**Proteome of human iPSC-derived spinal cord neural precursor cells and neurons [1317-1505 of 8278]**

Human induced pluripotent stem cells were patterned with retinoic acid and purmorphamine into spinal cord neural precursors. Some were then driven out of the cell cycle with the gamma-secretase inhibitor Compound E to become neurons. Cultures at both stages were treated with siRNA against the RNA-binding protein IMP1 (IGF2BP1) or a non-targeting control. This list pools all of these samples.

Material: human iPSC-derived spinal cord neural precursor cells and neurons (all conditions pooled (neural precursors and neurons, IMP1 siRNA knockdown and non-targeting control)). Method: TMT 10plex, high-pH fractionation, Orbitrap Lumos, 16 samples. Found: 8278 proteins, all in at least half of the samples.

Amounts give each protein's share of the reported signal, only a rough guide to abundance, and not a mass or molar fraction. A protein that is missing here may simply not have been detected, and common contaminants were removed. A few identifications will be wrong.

1317. ATP-dependent RNA helicase DDX3X (DDX3X) | 200 ppm
1318. Exosome complex exonuclease RRP44 (DIS3) | 200 ppm
1319. Band 4.1-like protein 3 (EPB41L3) | 200 ppm
1320. E3 ubiquitin-protein ligase HERC2 (HERC2) | 200 ppm
1321. Ras-related protein Rab-1A (RAB1A) | 200 ppm
1322. F-actin-capping protein subunit alpha-2 (CAPZA2) | 200 ppm
1323. E3 ubiquitin-protein ligase TRIM33 (TRIM33) | 200 ppm
1324. LRP chaperone MESD (MESD) | 200 ppm
1325. Ganglioside-induced differentiation-associated protein 1 (GDAP1) | 200 ppm
1326. Acid ceramidase (ASAH1) | 200 ppm
1327. RNA-binding protein EWS (EWSR1) | 200 ppm
1328. Phosphatidylinositol transfer protein alpha isoform (PITPNA) | 200 ppm
1329. Signal recognition particle receptor subunit alpha (SRPRA) | 200 ppm
1330. Small ribosomal subunit protein uS15 (RPS13) | 200 ppm
1331. Dynamin-1 (DNM1) | 200 ppm
1332. Zinc finger CCCH domain-containing protein 13 (ZC3H13) | 200 ppm
1333. Ribosome maturation protein SBDS (SBDS) | 200 ppm
1334. Parafibromin (CDC73) | 200 ppm
1335. V-type proton ATPase 116 kDa subunit a 1 (ATP6V0A1) | 200 ppm
1336. AT-rich interactive domain-containing protein 2 (ARID2) | 200 ppm
1337. Alpha-soluble NSF attachment protein (NAPA) | 200 ppm
1338. Protein phosphatase 1 regulatory subunit 21 (PPP1R21) | 200 ppm
1339. ATP-dependent clpX-like chaperone, mitochondrial (CLPX) | 200 ppm
1340. Polyadenylate-binding protein 2 (PABPN1) | 200 ppm
1341. Splicing factor 45 (RBM17) | 200 ppm
1342. Breakpoint cluster region protein (BCR) | 200 ppm
1343. Protein TASOR (TASOR) | 200 ppm
1344. Small ribosomal subunit protein eS12 (RPS12) | 200 ppm
1345. Transcription intermediary factor 1-alpha (TRIM24) | 200 ppm
1346. 5'-nucleotidase domain-containing protein 2 (NT5DC2) | 200 ppm
1347. Insulin-like growth factor 1 receptor (IGF1R) | 200 ppm
1348. Protein unc-45 homolog A (UNC45A) | 200 ppm
1349. Myc box-dependent-interacting protein 1 (BIN1) | 200 ppm
1350. Eukaryotic initiation factor 4A-II (EIF4A2) | 200 ppm
1351. CDK5 regulatory subunit-associated protein 3 (CDK5RAP3) | 200 ppm
1352. Small ribosomal subunit protein eS7 (RPS7) | 200 ppm
1353. Zinc finger CCCH domain-containing protein 14 (ZC3H14) | 200 ppm
1354. Dehydrogenase/reductase SDR family member 7 (DHRS7) | 200 ppm
1355. Ubiquitin carboxyl-terminal hydrolase 39 (USP39) | 200 ppm
1356. Endothelial differentiation-related factor 1 (EDF1) | 200 ppm
1357. ADP-ribosylation factor GTPase-activating protein 2 (ARFGAP2) | 200 ppm
1358. Wings apart-like protein homolog (WAPL) | 200 ppm
1359. FERM, ARHGEF and pleckstrin domain-containing protein 1 (FARP1) | 200 ppm
1360. U2 small nuclear ribonucleoprotein A' (SNRPA1) | 200 ppm
1361. Glutamine--fructose-6-phosphate aminotransferase [isomerizing] 1 (GFPT1) | 200 ppm
1362. Focal adhesion kinase 1 (PTK2) | 200 ppm
1363. DNA polymerase beta (POLB) | 200 ppm
1364. THO complex subunit 4 (ALYREF) | 200 ppm
1365. Barrier-to-autointegration factor (BANF1) | 200 ppm
1366. Guanine nucleotide-binding protein-like 1 (GNL1) | 200 ppm
1367. Glutamine amidotransferase-like class 1 domain-containing protein 3B, mitochondrial (GATD3B) | 200 ppm
1368. Monofunctional C1-tetrahydrofolate synthase, mitochondrial (MTHFD1L) | 200 ppm
1369. Insulin-degrading enzyme (IDE) | 200 ppm
1370. Amino acid transporter heavy chain SLC3A2 (SLC3A2) | 200 ppm
1371. Coronin-7 (CORO7) | 200 ppm
1372. Receptor-type tyrosine-protein phosphatase F (PTPRF) | 200 ppm
1373. NHL repeat-containing protein 2 (NHLRC2) | 200 ppm
1374. Large ribosomal subunit protein eL14 (RPL14) | 200 ppm
1375. C2 domain-containing protein 5 (C2CD5) | 200 ppm
1376. Neurabin-2 (PPP1R9B) | 200 ppm
1377. Microsomal triglyceride transfer protein large subunit (MTTP) | 190 ppm
1378. Succinate--CoA ligase [GDP-forming] subunit beta, mitochondrial (SUCLG2) | 190 ppm
1379. Succinate--CoA ligase [ADP/GDP-forming] subunit alpha, mitochondrial (SUCLG1) | 190 ppm
1380. UBX domain-containing protein 7 (UBXN7) | 190 ppm
1381. Alpha-2-macroglobulin receptor-associated protein (LRPAP1) | 190 ppm
1382. THUMP domain-containing protein 1 (THUMPD1) | 190 ppm
1383. Heat shock 70 kDa protein 13 (HSPA13) | 190 ppm
1384. Profilin-2 (PFN2) | 190 ppm
1385. Eukaryotic translation initiation factor 3 subunit I (EIF3I) | 190 ppm
1386. Coiled-coil domain-containing protein 124 (CCDC124) | 190 ppm
1387. Erlin-2 (ERLIN2) | 190 ppm
1388. Beta-hexosaminidase subunit beta (HEXB) | 190 ppm
1389. CYFIP-related Rac1 interactor B (CYRIB) | 190 ppm
1390. Transmembrane protein 43 (TMEM43) | 190 ppm
1391. Serine-protein kinase ATM (ATM) | 190 ppm
1392. Cleavage and polyadenylation specificity factor subunit 2 (CPSF2) | 190 ppm
1393. Signal transducing adapter molecule 1 (STAM) | 190 ppm
1394. WD repeat-containing protein 5 (WDR5) | 190 ppm
1395. Zinc finger CCCH domain-containing protein 4 (ZC3H4) | 190 ppm
1396. Integrator complex subunit 1 (INTS1) | 190 ppm
1397. Regulator of chromosome condensation (RCC1) | 190 ppm
1398. CTP synthase 2 (CTPS2) | 190 ppm
1399. Regulation of nuclear pre-mRNA domain-containing protein 2 (RPRD2) | 190 ppm
1400. Pre-mRNA-splicing factor SYF1 (XAB2) | 190 ppm
1401. Vesicle-trafficking protein SEC22b (SEC22B) | 190 ppm
1402. Casein kinase II subunit alpha (CSNK2A1) | 190 ppm
1403. Eukaryotic translation initiation factor 3 subunit G (EIF3G) | 190 ppm
1404. MAGUK p55 subfamily member 2 (MPP2) | 190 ppm
1405. Large ribosomal subunit protein uL29 (RPL35) | 190 ppm
1406. Telomeric repeat-binding factor 2 (TERF2) | 190 ppm
1407. Propionyl-CoA carboxylase beta chain, mitochondrial (PCCB) | 190 ppm
1408. Protein PRRC2B (PRRC2B) | 190 ppm
1409. Utrophin (UTRN) | 190 ppm
1410. RNA helicase aquarius (AQR) | 190 ppm
1411. Ribosomal RNA processing protein 1 homolog B (RRP1B) | 190 ppm
1412. Pleiotropic regulator 1 (PLRG1) | 190 ppm
1413. Proline-, glutamic acid- and leucine-rich protein 1 (PELP1) | 190 ppm
1414. La-related protein 7 (LARP7) | 190 ppm
1415. Transportin-3 (TNPO3) | 190 ppm
1416. Mitotic checkpoint protein BUB3 (BUB3) | 190 ppm
1417. Signal recognition particle 9 kDa protein (SRP9) | 190 ppm
1418. DnaJ homolog subfamily C member 3 (DNAJC3) | 190 ppm
1419. Peptidyl-prolyl cis-trans isomerase FKBP5 (FKBP5) | 190 ppm
1420. Protein FAM98B (FAM98B) | 190 ppm
1421. Aspartyl/asparaginyl beta-hydroxylase (ASPH) | 190 ppm
1422. Dual specificity mitogen-activated protein kinase kinase 2 (MAP2K2) | 190 ppm
1423. AT-rich interactive domain-containing protein 4B (ARID4B) | 190 ppm
1424. ATP synthase F(1) complex subunit gamma, mitochondrial (ATP5F1C) | 190 ppm
1425. Lysosomal acid glucosylceramidase (GBA1) | 190 ppm
1426. Rho guanine nucleotide exchange factor 12 (ARHGEF12) | 190 ppm
1427. Glial fibrillary acidic protein (GFAP) | 190 ppm, detected in 8 of 16
1428. Pericentriolar material 1 protein (PCM1) | 190 ppm
1429. Endoplasmic reticulum resident protein 44 (ERP44) | 190 ppm
1430. Copine-3 (CPNE3) | 190 ppm
1431. Eukaryotic translation initiation factor 5A-1 (EIF5A) | 190 ppm
1432. GPI inositol-deacylase (PGAP1) | 190 ppm
1433. Basigin (BSG) | 190 ppm
1434. Transmembrane emp24 domain-containing protein 10 (TMED10) | 190 ppm
1435. Carnitine O-acetyltransferase (CRAT) | 190 ppm
1436. Cyclin-G-associated kinase (GAK) | 190 ppm
1437. Zinc finger protein 618 (ZNF618) | 190 ppm
1438. Translin-associated protein X (TSNAX) | 190 ppm
1439. Tuberin (TSC2) | 190 ppm
1440. Vesicular integral-membrane protein VIP36 (LMAN2) | 190 ppm
1441. Gamma-synuclein (SNCG) | 190 ppm
1442. Rho guanine nucleotide exchange factor 7 (ARHGEF7) | 190 ppm
1443. Histone H2A.V (H2AZ2) | 190 ppm
1444. SR-related and CTD-associated factor 8 (SCAF8) | 190 ppm
1445. Ubiquitin-conjugating enzyme E2 N (UBE2N) | 190 ppm
1446. CCAAT/enhancer-binding protein zeta (CEBPZ) | 190 ppm
1447. Calcineurin subunit B type 1 (PPP3R1) | 190 ppm
1448. Probable E3 ubiquitin-protein ligase HERC1 (HERC1) | 190 ppm
1449. Flotillin-1 (FLOT1) | 190 ppm
1450. Receptor-type tyrosine-protein phosphatase S (PTPRS) | 190 ppm
1451. Biliverdin reductase A (BLVRA) | 190 ppm
1452. BAR/IMD domain-containing adapter protein 2 (BAIAP2) | 190 ppm
1453. Serine/threonine-protein kinase VRK1 (VRK1) | 190 ppm
1454. Translocation protein SEC62 (SEC62) | 190 ppm
1455. Protein LSM14 homolog B (LSM14B) | 190 ppm
1456. Phosphatidylserine lipase ABHD16A (ABHD16A) | 190 ppm
1457. Tropomodulin-2 (TMOD2) | 190 ppm
1458. Protein Shroom2 (SHROOM2) | 190 ppm
1459. Kinesin light chain 4 (KLC4) | 190 ppm
1460. Ubiquitin thioesterase OTUB1 (OTUB1) | 190 ppm
1461. Crk-like protein (CRKL) | 190 ppm
1462. Solute carrier family 12 member 2 (SLC12A2) | 190 ppm
1463. Kinesin-like protein KIF3A (KIF3A) | 180 ppm
1464. Glyoxylate reductase/hydroxypyruvate reductase (GRHPR) | 180 ppm
1465. Jupiter microtubule associated homolog 1 (JPT1) | 180 ppm
1466. Serine/threonine-protein kinase WNK2 (WNK2) | 180 ppm
1467. Alpha-ketoglutarate-dependent dioxygenase FTO (FTO) | 180 ppm
1468. Carboxypeptidase E (CPE) | 180 ppm
1469. Methylcrotonoyl-CoA carboxylase beta chain, mitochondrial (MCCC2) | 180 ppm
1470. Superkiller complex protein 2 (SKIC2) | 180 ppm
1471. FK506-binding protein 15 (FKBP15) | 180 ppm
1472. Alanine--tRNA ligase, mitochondrial (AARS2) | 180 ppm
1473. Bromodomain-containing protein 4 (BRD4) | 180 ppm
1474. Lanosterol 14-alpha demethylase (CYP51A1) | 180 ppm
1475. Cell surface hyaluronidase CEMIP2 (CEMIP2) | 180 ppm
1476. Mitochondrial Rho GTPase 1 (RHOT1) | 180 ppm
1477. Heat shock 70 kDa protein 12A (HSPA12A) | 180 ppm
1478. Large ribosomal subunit protein eL34 (RPL34) | 180 ppm
1479. NAC-alpha domain-containing protein 1 (NACAD) | 180 ppm
1480. Prostaglandin F2 receptor negative regulator (PTGFRN) | 180 ppm
1481. Cytochrome b-c1 complex subunit Rieske, mitochondrial (UQCRFS1) | 180 ppm
1482. Glutathione S-transferase omega-1 (GSTO1) | 180 ppm
1483. Large ribosomal subunit protein eL30 (RPL30) | 180 ppm
1484. Laminin subunit beta-2 (LAMB2) | 180 ppm
1485. RUN and FYVE domain-containing protein 1 (RUFY1) | 180 ppm
1486. Alpha-centractin (ACTR1A) | 180 ppm
1487. APC membrane recruitment protein 2 (AMER2) | 180 ppm
1488. Large ribosomal subunit protein eL33 (RPL35A) | 180 ppm
1489. Large ribosomal subunit protein uL15 (RPL27A) | 180 ppm
1490. Mitogen-activated protein kinase 1 (MAPK1) | 180 ppm
1491. Proteasome subunit alpha type-2 (PSMA2) | 180 ppm
1492. Actin-related protein 10 (ACTR10) | 180 ppm
1493. Glutathione synthetase (GSS) | 180 ppm
1494. AMP deaminase 2 (AMPD2) | 180 ppm
1495. Aldehyde dehydrogenase family 3 member A2 (ALDH3A2) | 180 ppm
1496. Ras-related protein Rab-5C (RAB5C) | 180 ppm
1497. Aminopeptidase B (RNPEP) | 180 ppm
1498. 4'-phosphopantetheine phosphatase (PANK4) | 180 ppm
1499. 26S proteasome non-ATPase regulatory subunit 7 (PSMD7) | 180 ppm
1500. Coiled-coil domain-containing protein 6 (CCDC6) | 180 ppm
1501. Isocitrate dehydrogenase [NAD] subunit alpha, mitochondrial (IDH3A) | 180 ppm
1502. Syntaxin-7 (STX7) | 180 ppm
1503. Actin-related protein 2/3 complex subunit 3 (ARPC3) | 180 ppm
1504. Tubulin polymerization-promoting protein family member 3 (TPPP3) | 180 ppm
1505. Pre-mRNA-splicing regulator WTAP (WTAP) | 180 ppm